rps2 Small ribosomal subunit protein uS2c, Glycine max [Q2PMT2]

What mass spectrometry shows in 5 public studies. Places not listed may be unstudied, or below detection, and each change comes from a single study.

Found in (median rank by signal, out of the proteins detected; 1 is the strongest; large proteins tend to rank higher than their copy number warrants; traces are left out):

seed: #880 of 3500 (1 study)
leaf: #1200 of 1900 (3 studies, 620 to 1500)
alternative protein food: #2900 of 4300 (1 study)

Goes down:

low phosphate vs high phosphate, in first trifoliate leaves of soybean (Williams 82) seedlings grown hydroponically: 2× (n=3)